## CELE_K04A8.1 – Methyltransf_11 domain-containing protein, Caenorhabditis elegans

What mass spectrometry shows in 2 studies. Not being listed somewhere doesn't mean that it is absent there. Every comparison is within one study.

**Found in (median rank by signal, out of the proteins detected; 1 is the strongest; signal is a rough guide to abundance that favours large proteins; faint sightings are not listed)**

* intestine [#1100 of 1800 (1 study)]
* whole animal [#3500 of 6000 (1 study)]

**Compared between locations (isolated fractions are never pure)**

* Caenorhabditis elegans | gonad vs intestine | quantified only in intestine (n=3)